# RanBP2-type domain-containing protein (At1g48570), Arabidopsis thaliana

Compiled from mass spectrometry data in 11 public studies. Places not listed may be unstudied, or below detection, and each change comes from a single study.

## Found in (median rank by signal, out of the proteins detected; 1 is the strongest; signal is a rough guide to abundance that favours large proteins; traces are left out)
mature pollen | #1800 of 3700 (1 study)
seedling | #2900 of 6000 (4 studies, 2600 to 3500)
cell suspension culture | #2900 of 4800 (1 study)
whole plant | #3700 of 7700 (2 studies, 2800 to 4700)

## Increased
phosphate vs phosphate-starved, in Arabidopsis thaliana suspension cell cultures: 1.5x (n=4)

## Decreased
Cvi-0 vs Col-0, imbibed seeds, monosomal fraction, in seeds of Arabidopsis thaliana accession Cvi-0 vs seeds of Arabidopsis thaliana accession Col-0: 4.4x (n=3)
carbon starvation vs control with carbon, in Arabidopsis thaliana Col-0 plants: 16x (n=4)
nitrogen starvation vs control with nitrogen, in Arabidopsis thaliana Col-0 plants: 4.9x (n=4)
nitrogen starvation vs control with nitrogen, in atg5 knockout, in Arabidopsis thaliana plants: 7.5x (n=4)
nitrogen starvation vs control with nitrogen, in atg7 knockout, in Arabidopsis thaliana plants: 7.2x (n=4)
nitrogen starvation vs control with nitrogen, in atg8 nine-gene mutant, in Arabidopsis thaliana plants: quantified only in atg8 control (n=4)

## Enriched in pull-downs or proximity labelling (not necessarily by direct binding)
mtIF3-HA pull-down vs wild-type control pull-down, in anti-HA pull-downs from mitochondria purified from Arabidopsis thaliana: quantified only in mtIF3-HA (n=2)